== Oryza sativa Peptidyl-prolyl cis-trans isomerase (Os01g0111100) ==

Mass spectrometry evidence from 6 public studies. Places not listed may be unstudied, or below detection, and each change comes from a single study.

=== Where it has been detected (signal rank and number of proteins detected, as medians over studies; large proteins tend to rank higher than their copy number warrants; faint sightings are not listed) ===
• leaf [no. 1900 of 7500 (5 studies, 700 to 7100)]
• seedling [no. 1700 of 4200 (1 study)]
• seed [no. 3300 of 6000 (1 study)]

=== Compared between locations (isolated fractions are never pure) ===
• seed vs leaf, in Oryza sativa: 2.3-fold lower (n=3)